# rplD (Large ribosomal subunit protein uL4) in Zymomonas mobilis [Q5NQ63]

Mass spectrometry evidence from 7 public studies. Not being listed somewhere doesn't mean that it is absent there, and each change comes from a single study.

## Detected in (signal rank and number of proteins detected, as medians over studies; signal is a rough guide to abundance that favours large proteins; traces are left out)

  cultured cells	rank 28 of 1500 (7 studies, 17 to 40)

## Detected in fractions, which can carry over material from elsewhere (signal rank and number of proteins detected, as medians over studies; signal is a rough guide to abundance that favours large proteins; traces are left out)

  cultured cells, culture medium	rank 47 of 1200 (1 study)

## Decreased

  cellobiose-adapted growth vs glucose growth — extracellular fraction (culture supernatant) of Zymomonas mobilis ZM4 expressing Caulobacter crescentus glycosyl hydrolase GH3 — 1.7x (n=3)